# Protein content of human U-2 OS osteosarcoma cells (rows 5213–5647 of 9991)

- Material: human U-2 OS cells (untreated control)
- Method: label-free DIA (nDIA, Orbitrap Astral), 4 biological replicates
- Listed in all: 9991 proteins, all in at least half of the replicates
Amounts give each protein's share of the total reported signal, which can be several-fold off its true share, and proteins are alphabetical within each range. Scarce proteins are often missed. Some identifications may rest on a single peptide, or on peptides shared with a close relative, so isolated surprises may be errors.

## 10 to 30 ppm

| gene | description |
| --- | --- |
| AAGAB | Alpha- and gamma-adaptin-binding protein p34 |
| ABAT | 4-aminobutyrate aminotransferase, mitochondrial |
| ABL2 | Tyrosine-protein kinase ABL2 |
| ACD | Adrenocortical dysplasia protein homolog |
| ACSS3 | Acyl-CoA synthetase short-chain family member 3, mitochondrial |
| ACTR5 | Actin-related protein 5 |
| ADAM9 | Disintegrin and metalloproteinase domain-containing protein 9 |
| AFAP1 | Actin filament-associated protein 1 |
| AGPAT5 | 1-acyl-sn-glycerol-3-phosphate acyltransferase epsilon |
| AHDC1 | Transcription factor Gibbin |
| ALG1 | Chitobiosyldiphosphodolichol beta-mannosyltransferase |
| ALMS1 | Centrosome-associated protein ALMS1 |
| AMIGO2 | Amphoterin-induced protein 2 |
| AMZ2 | Archaemetzincin-2 |
| ANK3 | Ankyrin-3 |
| ANKRD27 | Ankyrin repeat domain-containing protein 27 |
| APBB2 | Amyloid beta precursor protein binding family B member 2 |
| APC | Adenomatous polyposis coli protein |
| ARAP3 | Arf-GAP with Rho-GAP domain, ANK repeat and PH domain-containing protein 3 |
| ARHGAP31 | Rho GTPase-activating protein 31 |
| ARMH3 | Armadillo-like helical domain-containing protein 3 |
| ASCC1 | Activating signal cointegrator 1 complex subunit 1 |
| ASRGL1 | Isoaspartyl peptidase/L-asparaginase |
| ATE1 | Arginyl-tRNA--protein transferase 1 |
| ATG101 | Autophagy-related protein 101 |
| ATN1 | Atrophin-1 |
| ATP11B | Phospholipid-transporting ATPase IF |
| ATP2C1 | Calcium-transporting ATPase type 2C member 1 |
| ATP6V0A2 | V-type proton ATPase 116 kDa subunit a 2 |
| ATR | Serine/threonine-protein kinase ATR |
| AURKB | Aurora kinase B |
| BCL9L | B-cell CLL/lymphoma 9-like protein |
| BIRC2 | Baculoviral IAP repeat-containing protein 2 |
| BLOC1S3 | Biogenesis of lysosome-related organelles complex 1 subunit 3 |
| BLTP2 | Bridge-like lipid transfer protein family member 2 |
| BOLA3 | BolA-like protein 3 |
| BRD8 | Bromodomain-containing protein 8 |
| C1GALT1C1 | C1GALT1-specific chaperone 1 |
| C1RL | Complement C1r subcomponent-like protein |
| C7orf25 | UPF0415 protein C7orf25 |
| CAAP1 | Caspase activity and apoptosis inhibitor 1 |
| CAMSAP1 | Calmodulin-regulated spectrin-associated protein 1 |
| CAPS | Calcyphosin |
| CARNMT1 | Carnosine N-methyltransferase |
| CASKIN2 | Caskin-2 |
| CASTOR1 | Cytosolic arginine sensor for mTORC1 subunit 1 |
| CAV2 | Caveolin-2 |
| CBR4 | 3-oxoacyl-[acyl-carrier-protein] reductase |
| CCDC126 | Coiled-coil domain-containing protein 126 |
| CCDC144CP | Putative coiled-coil domain-containing protein 144C |
| CCDC18 | Coiled-coil domain-containing protein 18 |
| CCDC85C | Coiled-coil domain-containing protein 85C |
| CCDC88A | Girdin |
| CCDC91 | Coiled-coil domain-containing protein 91 |
| CCM2 | Cerebral cavernous malformations 2 protein |
| CCN2 | CCN family member 2 |
| CCND1 | G1/S-specific cyclin-D1 |
| CCND2 | G1/S-specific cyclin-D2 |
| CD320 | CD320 antigen |
| CD70 | CD70 antigen |
| CDC26 | Anaphase-promoting complex subunit CDC26 |
| CDC42EP2 | Cdc42 effector protein 2 |
| CDCA3 | Cell division cycle-associated protein 3 |
| CDK8 | Cyclin-dependent kinase 8 |
| CDKN2B | Cyclin-dependent kinase 4 inhibitor B |
| CEP192 | Centrosomal protein of 192 kDa |
| CEP290 | Centrosomal protein of 290 kDa |
| CEP41 | Centrosomal protein of 41 kDa |
| CEP55 | Centrosomal protein of 55 kDa |
| CHSY1 | Chondroitin sulfate synthase 1 |
| CIZ1 | Cip1-interacting zinc finger protein |
| CLCN7 | H(+)/Cl(-) exchange transporter 7 |
| CLUL1 | Clusterin-like protein 1 |
| CNBP | CCHC-type zinc finger nucleic acid binding protein |
| CNNM4 | Metal transporter CNNM4 |
| CNTNAP1 | Contactin-associated protein 1 |
| COL1A1 | Collagen alpha-1(I) chain |
| COL4A2 | Collagen alpha-2(IV) chain |
| COL6A3 | Collagen alpha-3(VI) chain |
| COQ3 | Ubiquinone biosynthesis O-methyltransferase, mitochondrial |
| COQ7 | NADPH-dependent 3-demethoxyubiquinone 3-hydroxylase, mitochondrial |
| CRELD1 | Protein disulfide isomerase CRELD1 |
| CRTC2 | CREB-regulated transcription coactivator 2 |
| CTIF | CBP80/20-dependent translation initiation factor |
| CTNNAL1 | Alpha-catulin |
| CUEDC2 | CUE domain-containing protein 2 |
| CYHR1 | Cysteine and histidine-rich protein 1 |
| CYP20A1 | Cytochrome P450 20A1 |
| CYSTM1 | Cysteine-rich and transmembrane domain-containing protein 1 |
| DAPK3 | Death-associated protein kinase 3 |
| DCAF6 | DDB1- and CUL4-associated factor 6 |
| DCP1A | mRNA-decapping enzyme 1A |
| DDX19B | ATP-dependent RNA helicase DDX19B |
| DGAT1 | Diacylglycerol O-acyltransferase 1 |
| DGKA | Diacylglycerol kinase alpha |
| DGUOK | Deoxyguanosine kinase, mitochondrial |
| DIAPH3 | Protein diaphanous homolog 3 |
| DMAC2L | ATP synthase subunit s, mitochondrial |
| DMPK | Myotonin-protein kinase |
| DNAAF2 | Protein kintoun |
| DNAJB14 | DnaJ homolog subfamily B member 14 |
| DNAJC1 | DnaJ homolog subfamily C member 1 |
| DNMT3A | DNA (cytosine-5)-methyltransferase 3A |
| DNTTIP1 | Deoxynucleotidyltransferase terminal-interacting protein 1 |
| DOCK9 | Dedicator of cytokinesis protein 9 |
| DOLK | Dolichol kinase |
| DPAGT1 | UDP-N-acetylglucosamine--dolichyl-phosphate N-acetylglucosaminephosphotransferase |
| DPYD | Dihydropyrimidine dehydrogenase [NADP(+)] |
| DUS1L | tRNA-dihydrouridine(16/17) synthase [NAD(P)(+)]-like |
| DVL1 | Segment polarity protein dishevelled homolog DVL-1 |
| E2F5 | Transcription factor E2F5 |
| ECT2 | Protein ECT2 |
| EHHADH | Peroxisomal bifunctional enzyme |
| EIF4ENIF1 | Eukaryotic translation initiation factor 4E transporter |
| ELF1 | ETS-related transcription factor Elf-1 |
| ENOSF1 | Mitochondrial enolase superfamily member 1 |
| EP300 | Histone acetyltransferase p300 |
| EPCAM | Epithelial cell adhesion molecule |
| EPG5 | Ectopic P granules protein 5 homolog |
| EPHB3 | Ephrin type-B receptor 3 |
| EPS8 | Epidermal growth factor receptor kinase substrate 8 |
| ERRFI1 | ERBB receptor feedback inhibitor 1 |
| ESRP2 | Epithelial splicing regulatory protein 2 |
| ETFDH | Electron transfer flavoprotein-ubiquinone oxidoreductase, mitochondrial |
| EXD2 | Exonuclease 3'-5' domain-containing protein 2 |
| FAM177A1 | Protein FAM177A1 |
| FAM234A | Protein FAM234A |
| FAM241B | Protein FAM241B |
| FAM83H | Protein FAM83H |
| FAM98C | Protein FAM98C |
| FARP1 | FERM, ARHGEF and pleckstrin domain-containing protein 1 |
| FASTKD3 | FAST kinase domain-containing protein 3, mitochondrial |
| FBXL12 | F-box/LRR-repeat protein 12 |
| FBXL6 | F-box/LRR-repeat protein 6 |
| FBXO30 | F-box only protein 30 |
| FOSL2 | Fos-related antigen 2 |
| FSAF1 | 40S small subunit processome assembly factor 1 |
| G6PC3 | Glucose-6-phosphatase 3 |
| GALC | Galactocerebrosidase |
| GALK2 | N-acetylgalactosamine kinase |
| GALNS | N-acetylgalactosamine-6-sulfatase |
| GALT | Galactose-1-phosphate uridylyltransferase |
| GCFC2 | Intron Large complex component GCFC2 |
| GGT7 | Glutathione hydrolase 7 |
| GLA | Alpha-galactosidase A |
| GLI2 | Zinc finger protein GLI2 |
| GLUD2 | Glutamate dehydrogenase 2, mitochondrial |
| GM2A | Ganglioside GM2 activator |
| GNA12 | Guanine nucleotide-binding protein subunit alpha-12 |
| GNB1L | Guanine nucleotide-binding protein subunit beta-like protein 1 |
| GORASP1 | Golgi reassembly-stacking protein 1 |
| GPAT4 | Glycerol-3-phosphate acyltransferase 4 |
| GPN3 | GPN-loop GTPase 3 |
| GPRIN1 | G protein-regulated inducer of neurite outgrowth 1 |
| GSTM1 | Glutathione S-transferase Mu 1 |
| GTPBP8 | GTP-binding protein 8 |
| HAUS6 | HAUS augmin-like complex subunit 6 |
| HDAC3 | Histone deacetylase 3 |
| HIRIP3 | HIRA-interacting protein 3 |
| HNMT | Histamine N-methyltransferase |
| HOMER1 | Homer protein homolog 1 |
| HPS6 | BLOC-2 complex member HPS6 |
| HSPB6 | Heat shock protein beta-6 |
| HUS1 | Checkpoint protein HUS1 |
| IFRD2 | Interferon-related developmental regulator 2 |
| IGSF3 | Immunoglobulin superfamily member 3 |
| ILRUN | Protein ILRUN |
| IMPA2 | Inositol monophosphatase 2 |
| ING3 | Inhibitor of growth protein 3 |
| INPP1 | Inositol polyphosphate 1-phosphatase |
| INPP5K | Inositol polyphosphate 5-phosphatase K |
| INTS15 | Integrator complex subunit 15 |
| IPO13 | Importin-13 |
| IRAK4 | Interleukin-1 receptor-associated kinase 4 |
| ISCU | Iron-sulfur cluster assembly enzyme ISCU |
| ITPKC | Inositol-trisphosphate 3-kinase C |
| IVNS1ABP | Influenza virus NS1A-binding protein |
| KAT8 | Histone acetyltransferase KAT8 |
| KATNB1 | Katanin p80 WD40 repeat-containing subunit B1 |
| KBTBD2 | Kelch repeat and BTB domain-containing protein 2 |
| KBTBD4 | Kelch repeat and BTB domain-containing protein 4 |
| KCTD12 | BTB/POZ domain-containing protein KCTD12 |
| KDM2B | Lysine-specific demethylase 2B |
| KDM3A | Lysine-specific demethylase 3A |
| KDM5C | Lysine-specific demethylase 5C |
| KDM5D | Lysine-specific demethylase 5D |
| KIAA1143 | Uncharacterized protein KIAA1143 |
| KIAA2013 | Uncharacterized protein KIAA2013 |
| KIF13A | Kinesin-like protein KIF13A |
| KIF16B | Kinesin-like protein KIF16B |
| KIF20B | Kinesin-like protein KIF20B |
| KIFAP3 | Kinesin-associated protein 3 |
| KNL1 | Outer kinetochore KNL1 complex subunit KNL1 |
| KRT20 | Keratin, type I cytoskeletal 20 |
| KRT23 | Keratin, type I cytoskeletal 23 |
| L3HYPDH | Trans-3-hydroxy-L-proline dehydratase |
| LATS1 | Serine/threonine-protein kinase LATS1 |
| LDB1 | LIM domain-binding protein 1 |
| LGALS8 | Galectin-8 |
| LIG4 | DNA ligase 4 |
| LIN54 | Protein lin-54 homolog |
| LONP2 | Lon protease homolog 2, peroxisomal |
| LPCAT4 | Lysophospholipid acyltransferase LPCAT4 |
| LPIN1 | Phosphatidate phosphatase LPIN1 |
| LRCH4 | Leucine-rich repeat and calponin homology domain-containing protein 4 |
| LRRC1 | Leucine-rich repeat-containing protein 1 |
| LRRC4B | Leucine-rich repeat-containing protein 4B |
| LRRC8E | Volume-regulated anion channel subunit LRRC8E |
| LRRN1 | Leucine-rich repeat neuronal protein 1 |
| MANBA | Beta-mannosidase |
| MAP4K2 | Mitogen-activated protein kinase kinase kinase kinase 2 |
| MAP4K5 | Mitogen-activated protein kinase kinase kinase kinase 5 |
| MARK3 | MAP/microtubule affinity-regulating kinase 3 |
| MASTL | Serine/threonine-protein kinase greatwall |
| MED10 | Mediator of RNA polymerase II transcription subunit 10 |
| MED19 | Mediator of RNA polymerase II transcription subunit 19 |
| MED25 | Mediator of RNA polymerase II transcription subunit 25 |
| MED8 | Mediator of RNA polymerase II transcription subunit 8 |
| METTL15 | 12S rRNA N(4)-cytidine methyltransferase METTL15 |
| METTL21A | Protein N-lysine methyltransferase METTL21A |
| METTL2B | tRNA N(3)-cytidine methyltransferase METTL2B |
| MGAT1 | Alpha-1,3-mannosyl-glycoprotein 2-beta-N-acetylglucosaminyltransferase |
| MGMT | Methylated-DNA--protein-cysteine methyltransferase |
| MICU2 | Calcium uptake protein 2, mitochondrial |
| MIDEAS | Mitotic deacetylase-associated SANT domain protein |
| MLST8 | Target of rapamycin complex subunit LST8 |
| MLYCD | Malonyl-CoA decarboxylase, mitochondrial |
| MPC1 | Mitochondrial pyruvate carrier 1 |
| MRPL52 | Large ribosomal subunit protein mL52 |
| MRPS18C | Small ribosomal subunit protein bS18m |
| MSRB2 | Methionine-R-sulfoxide reductase B2, mitochondrial |
| MT-ND2 | NADH-ubiquinone oxidoreductase chain 2 |
| MTERF4 | Transcription termination factor 4, mitochondrial |
| MTMR1 | Phosphatidylinositol-3-phosphate phosphatase MTMR1 |
| MTMR12 | Myotubularin-related protein 12 |
| MTMR14 | Phosphatidylinositol-3,5-bisphosphate 3-phosphatase MTMR14 |
| MTMR9 | Myotubularin-related protein 9 |
| MTO1 | 5-taurinomethyluridine-[tRNA] synthase subunit MTO1, mitochondrial |
| MTRR | Methionine synthase reductase |
| MYO1F | Unconventional myosin-If |
| MYT1 | Myelin transcription factor 1 |
| NAA38 | N-alpha-acetyltransferase 38, NatC auxiliary subunit |
| NAB1 | NGFI-A-binding protein 1 |
| NADSYN1 | Glutamine-dependent NAD(+) synthetase |
| NARF | Nuclear prelamin A recognition factor |
| NDOR1 | NADPH-dependent diflavin oxidoreductase 1 |
| NEK3 | Serine/threonine-protein kinase Nek3 |
| NKAP | NF-kappa-B-activating protein |
| NKTR | NK-tumor recognition protein |
| NOA1 | Nitric oxide-associated protein 1 |
| NOL3 | Nucleolar protein 3 |
| NOVA2 | RNA-binding protein Nova-2 |
| NRDE2 | Nuclear exosome regulator NRDE2 |
| NSD3 | Histone-lysine N-methyltransferase NSD3 |
| OGFOD3 | 2-oxoglutarate and iron-dependent oxygenase domain-containing protein 3 |
| OLFM2 | Noelin-2 |
| OMA1 | Metalloendopeptidase OMA1, mitochondrial |
| ORC1 | Origin recognition complex subunit 1 |
| OSBP2 | Oxysterol-binding protein 2 |
| OSBPL2 | Oxysterol-binding protein-related protein 2 |
| OVCA2 | Esterase OVCA2 |
| PACS2 | Phosphofurin acidic cluster sorting protein 2 |
| PANK4 | 4'-phosphopantetheine phosphatase |
| PAPOLG | Poly(A) polymerase gamma |
| PARS2 | Probable proline--tRNA ligase, mitochondrial |
| PARVB | Beta-parvin |
| PBX2 | Pre-B-cell leukemia transcription factor 2 |
| PCCA | Propionyl-CoA carboxylase alpha chain, mitochondrial |
| PCIF1 | mRNA (2'-O-methyladenosine-N(6)-)-methyltransferase |
| PCNT | Pericentrin |
| PCYT1A | Choline-phosphate cytidylyltransferase A |
| PDZD8 | PDZ domain-containing protein 8 |
| PEAK1 | Inactive tyrosine-protein kinase PEAK1 |
| PEX1 | Peroxisomal ATPase PEX1 |
| PEX16 | Peroxisomal membrane protein PEX16 |
| PFKFB3 | 6-phosphofructo-2-kinase/fructose-2,6-bisphosphatase 3 |
| PGM5 | Phosphoglucomutase-like protein 5 |
| PHAF1 | Phagosome assembly factor 1 |
| PIK3CA | Phosphatidylinositol 4,5-bisphosphate 3-kinase catalytic subunit alpha isoform |
| PIK3R1 | Phosphatidylinositol 3-kinase regulatory subunit alpha |
| PIK3R2 | Phosphatidylinositol 3-kinase regulatory subunit beta |
| PINX1 | PIN2/TERF1-interacting telomerase inhibitor 1 |
| PIP4K2A | Phosphatidylinositol 5-phosphate 4-kinase type-2 alpha |
| PLEK2 | Pleckstrin-2 |
| PLEKHF1 | Pleckstrin homology domain-containing family F member 1 |
| PMEPA1 | Protein TMEPAI |
| POLG2 | DNA polymerase subunit gamma-2 |
| POP7 | Ribonuclease P protein subunit p20 |
| PPP1R12C | Protein phosphatase 1 regulatory subunit 12C |
| PPP1R14C | Protein phosphatase 1 regulatory subunit 14C |
| PRKD1 | Serine/threonine-protein kinase D1 |
| PRUNE1 | Exopolyphosphatase PRUNE1 |
| PSRC1 | Proline/serine-rich coiled-coil protein 1 |
| PTDSS2 | Phosphatidylserine synthase 2 |
| PTGIS | Prostacyclin synthase |
| PTPN9 | Tyrosine-protein phosphatase non-receptor type 9 |
| PTPRK | Receptor-type tyrosine-protein phosphatase kappa |
| PUDP | Pseudouridine-5'-phosphatase |
| QRSL1 | Glutamyl-tRNA(Gln) amidotransferase subunit A, mitochondrial |
| RAB39B | Ras-related protein Rab-39B |
| RABGAP1L | Rab GTPase-activating protein 1-like |
| RAP1GAP2 | Rap1 GTPase-activating protein 2 |
| RAP2C | Ras-related protein Rap-2c |
| RAPGEF1 | Rap guanine nucleotide exchange factor 1 |
| RAPGEF2 | Rap guanine nucleotide exchange factor 2 |
| RAPH1 | Ras-associated and pleckstrin homology domains-containing protein 1 |
| RASA2 | Ras GTPase-activating protein 2 |
| RASSF8 | Ras association domain-containing protein 8 |
| RBCK1 | RanBP-type and C3HC4-type zinc finger-containing protein 1 |
| RBIS | Ribosomal biogenesis factor |
| RBMS3 | RNA-binding motif, single-stranded-interacting protein 3 |
| RDH13 | Retinol dehydrogenase 13 |
| RERE | Arginine-glutamic acid dipeptide repeats protein |
| RILPL2 | RILP-like protein 2 |
| RMC1 | Regulator of MON1-CCZ1 complex |
| RMDN2 | Regulator of microtubule dynamics protein 2 |
| RNASET2 | Ribonuclease T2 |
| RNF123 | E3 ubiquitin-protein ligase RNF123 |
| RNF220 | E3 ubiquitin-protein ligase RNF220 |
| RNF5 | E3 ubiquitin-protein ligase RNF5 |
| RPP14 | Ribonuclease P protein subunit p14 |
| RPP25L | Ribonuclease P protein subunit p25-like protein |
| RPS6KA4 | Ribosomal protein S6 kinase alpha-4 |
| RPS6KB2 | Ribosomal protein S6 kinase beta-2 |
| RRAGC | Ras-related GTP-binding protein C |
| RUNX2 | Runt-related transcription factor 2 |
| SCAP | Sterol regulatory element-binding protein cleavage-activating protein |
| SCML2 | Sex comb on midleg-like protein 2 |
| SCRN3 | Secernin-3 |
| SELENOK | Selenoprotein K |
| SELENOT | Thioredoxin reductase-like selenoprotein T |
| SEMA4C | Semaphorin-4C |
| SENP1 | Sentrin-specific protease 1 |
| SETDB1 | Histone-lysine N-methyltransferase SETDB1 |
| SFXN4 | Sideroflexin-4 |
| SGPP1 | Sphingosine-1-phosphate phosphatase 1 |
| SGSH | N-sulphoglucosamine sulphohydrolase |
| SH3BGRL2 | SH3 domain-binding glutamic acid-rich-like protein 2 |
| SHCBP1 | SHC SH2 domain-binding protein 1 |
| SIK3 | Serine/threonine-protein kinase SIK3 |
| SIPA1L3 | Signal-induced proliferation-associated 1-like protein 3 |
| SKA3 | Spindle and kinetochore-associated protein 3 |
| SKP2 | S-phase kinase-associated protein 2 |
| SLC12A9 | Solute carrier family 12 member 9 |
| SLC25A15 | Mitochondrial ornithine transporter 1 |
| SLC35E1 | Solute carrier family 35 member E1 |
| SLC39A6 | Zinc transporter ZIP6 |
| SLC4A2 | Anion exchange protein 2 |
| SLC7A6 | Y+L amino acid transporter 2 |
| SMAD4 | Mothers against decapentaplegic homolog 4 |
| SMC5 | Structural maintenance of chromosomes protein 5 |
| SMURF1 | E3 ubiquitin-protein ligase SMURF1 |
| SMYD2 | N-lysine methyltransferase SMYD2 |
| SNCB | Beta-synuclein |
| SNIP1 | Smad nuclear-interacting protein 1 |
| SNX24 | Sorting nexin-24 |
| SPDL1 | Protein Spindly |
| SPG11 | Spatacsin |
| SPPL2A | Signal peptide peptidase-like 2A |
| SPPL2B | Signal peptide peptidase-like 2B |
| SRCAP | Helicase SRCAP |
| SRR | Serine racemase |
| SS18 | Protein SSXT |
| STAMBPL1 | AMSH-like protease |
| STX18 | Syntaxin-18 |
| STXBP4 | Syntaxin-binding protein 4 |
| STXBP6 | Syntaxin-binding protein 6 |
| SUMO3 | Small ubiquitin-related modifier 3 |
| SYNE3 | Nesprin-3 |
| TAF6 | Transcription initiation factor TFIID subunit 6 |
| TAOK3 | Serine/threonine-protein kinase TAO3 |
| TASOR2 | Protein TASOR 2 |
| TBC1D10A | TBC1 domain family member 10A |
| TBC1D22B | TBC1 domain family member 22B |
| TBCK | TBC domain-containing protein kinase-like protein |
| TBP | TATA-box-binding protein |
| TFDP1 | Transcription factor Dp-1 |
| THAP11 | THAP domain-containing protein 11 |
| THTPA | Thiamine-triphosphatase |
| TIMP1 | Metalloproteinase inhibitor 1 |
| TIMP2 | Metalloproteinase inhibitor 2 |
| TK2 | Thymidine kinase 2, mitochondrial |
| TMEM120A | Transmembrane protein 120A |
| TMEM126B | Complex I assembly factor TMEM126B, mitochondrial |
| TMEM192 | Transmembrane protein 192 |
| TMEM223 | Transmembrane protein 223 |
| TNC | Tenascin |
| TOPBP1 | DNA topoisomerase 2-binding protein 1 |
| TPBG | Trophoblast glycoprotein |
| TRAPPC8 | Trafficking protein particle complex subunit 8 |
| TRIM24 | Transcription intermediary factor 1-alpha |
| TRIM27 | Zinc finger protein RFP |
| TRPT1 | tRNA 2'-phosphotransferase 1 |
| TSPYL1 | Testis-specific Y-encoded-like protein 1 |
| TTC17 | Tetratricopeptide repeat protein 17 |
| TTC5 | Tetratricopeptide repeat protein 5 |
| TUFT1 | Tuftelin |
| TUT1 | Speckle targeted PIP5K1A-regulated poly(A) polymerase |
| TUT7 | Terminal uridylyltransferase 7 |
| TWNK | Twinkle mtDNA helicase |
| TXNL4A | Thioredoxin-like protein 4A |
| TYW5 | tRNA wybutosine-synthesizing protein 5 |
| UBASH3B | Ubiquitin-associated and SH3 domain-containing protein B |
| UBB/UBC | Polyubiquitin-B |
| UGT8 | 2-hydroxyacylsphingosine 1-beta-galactosyltransferase |
| URGCP | Up-regulator of cell proliferation |
| USP16 | Ubiquitin carboxyl-terminal hydrolase 16 |
| USP36 | Ubiquitin carboxyl-terminal hydrolase 36 |
| USP40 | Ubiquitin carboxyl-terminal hydrolase 40 |
| UTP23 | rRNA-processing protein UTP23 homolog |
| UXS1 | UDP-glucuronic acid decarboxylase 1 |
| VPS26C | Vacuolar protein sorting-associated protein 26C |
| VPS39 | Vam6/Vps39-like protein |
| VPS72 | Vacuolar protein sorting-associated protein 72 homolog |
| WARS2 | Tryptophan--tRNA ligase, mitochondrial |
| WASF1 | Actin-binding protein WASF1 |
| WDR54 | WD repeat-containing protein 54 |
| WDR73 | Integrator complex assembly factor WDR73 |
| WEE1 | Wee1-like protein kinase |
| WIPI2 | WD repeat domain phosphoinositide-interacting protein 2 |
| WWP2 | NEDD4-like E3 ubiquitin-protein ligase WWP2 |
| XIAP | E3 ubiquitin-protein ligase XIAP |
| XRCC4 | DNA repair protein XRCC4 |
| YIPF1 | Protein YIPF1 |
| YOD1 | Ubiquitin thioesterase OTU1 |
| YPEL5 | Protein yippee-like 5 |
| ZCCHC9 | Zinc finger CCHC domain-containing protein 9 |
| ZDHHC13 | Palmitoyltransferase ZDHHC13 |
| ZFAND2B | AN1-type zinc finger protein 2B |
| ZFC3H1 | Zinc finger C3H1 domain-containing protein |
| ZMIZ1 | Zinc finger MIZ domain-containing protein 1 |
| ZNF324 | Zinc finger protein 324A |
| ZNF330 | Zinc finger protein 330 |
| ZNFX1 | NFX1-type zinc finger-containing protein 1 |
| ZNHIT6 | Box C/D snoRNA protein 1 |